Tb927.11.6280 (pyruvate phosphate dikinase), Trypanosoma brucei

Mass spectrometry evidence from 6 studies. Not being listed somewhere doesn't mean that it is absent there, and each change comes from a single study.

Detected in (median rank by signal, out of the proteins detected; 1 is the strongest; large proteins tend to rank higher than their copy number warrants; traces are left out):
- cultured cells; #410 of 3700 (4 studies, 25 to 1600)
- bloodstream form; #2000 of 3900 (1 study)

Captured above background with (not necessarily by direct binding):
- anti-GFP pull-downs from cryomilled Trypanosoma brucei cells; TbVPS23 pull-down vs untagged control pull-down: 2.7-fold (n=2)